# AGT – Angiotensin 1-10 in Canis lupus

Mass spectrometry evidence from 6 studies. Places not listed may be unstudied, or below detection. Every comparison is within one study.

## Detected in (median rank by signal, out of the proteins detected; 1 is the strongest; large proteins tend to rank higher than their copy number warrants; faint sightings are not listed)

cerebrospinal fluid	no. 4 of 1000 (1 study)
blood plasma	no. 61 of 220 (1 study)
mammary tumor	no. 280 of 2000 (1 study)

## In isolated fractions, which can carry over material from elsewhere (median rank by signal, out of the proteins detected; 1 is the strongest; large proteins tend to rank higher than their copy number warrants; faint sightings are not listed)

cerebrospinal fluid, SEC fraction 4	no. 5 of 1100 (1 study)
cerebrospinal fluid, depleted of abundant proteins	no. 6 of 1100 (1 study)
cerebrospinal fluid, extracellular vesicles	no. 7 of 670 (2 studies, 5 to 9)
cerebrospinal fluid, SEC fraction 5	no. 11 of 1200 (1 study)
blood serum, depleted of abundant proteins	no. 57 of 370 (1 study)

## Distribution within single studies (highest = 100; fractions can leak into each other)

fractions of cerebrospinal fluid: whole 100, SEC fraction 4 51, extracellular vesicles 43, depleted of abundant proteins 35, down to SEC fraction 5 15

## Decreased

cancer-associated stroma vs matched normal stroma — laser-capture microdissected stroma of canine simple mammary carcinoma tissue — 1.8x (n=14)

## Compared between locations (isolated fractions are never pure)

SEC fraction 3 (EV-enriched) vs intact CSF — pooled cerebrospinal fluid from dogs — 2.3x lower (n=3)
SEC fraction 3 vs SEC fraction 5 — pooled cerebrospinal fluid from dogs — 2.3x higher (n=3)